## Psma4 Proteasome subunit alpha type in Cricetulus griseus

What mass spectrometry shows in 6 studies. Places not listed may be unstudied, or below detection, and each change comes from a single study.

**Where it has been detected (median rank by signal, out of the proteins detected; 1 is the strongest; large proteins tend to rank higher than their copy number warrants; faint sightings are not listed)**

CHO cells — no. 160 of 1100 (1 study)
CHO-K1 cells — no. 420 of 3700 (4 studies, 270 to 540)
CHO-K1GS cells — no. 1100 of 4700 (1 study)

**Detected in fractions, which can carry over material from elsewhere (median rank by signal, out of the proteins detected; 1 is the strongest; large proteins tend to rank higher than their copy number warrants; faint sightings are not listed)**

CHO cells, culture medium — no. 160 of 1400 (1 study)